Cer 18:2;O2/16:0;O

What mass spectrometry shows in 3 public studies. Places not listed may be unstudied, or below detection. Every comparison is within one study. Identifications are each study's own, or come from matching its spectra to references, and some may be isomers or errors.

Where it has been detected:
- ear skin (Mus musculus): 2 studies
- bone (Homo sapiens): 1 study

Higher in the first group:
- Spade vs wild type at 8 weeks, in ear skin of mice at 8 weeks of age: 2.3× (n=4)
- Spade vs wild type at 10 weeks, in ear skin of mice at 10 weeks of age: 2.3× (n=3)